**Chlorocebus sabaeus CPSF3 Cleavage and polyadenylation specific factor 3**

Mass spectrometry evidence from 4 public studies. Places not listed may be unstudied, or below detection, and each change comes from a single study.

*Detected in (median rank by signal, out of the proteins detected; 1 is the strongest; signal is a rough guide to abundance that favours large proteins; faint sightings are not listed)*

COS-7 cells  #1900 of 7900 (1 study)
Vero E6 cells (Chlorocebus sabaeus with Severe acute respiratory syndrome coronavirus 2)  #1700 of 4400 (3 studies, 1700 to 2100)
Vero E6 cells  #2000 of 5100 (2 studies, 1900 to 2000)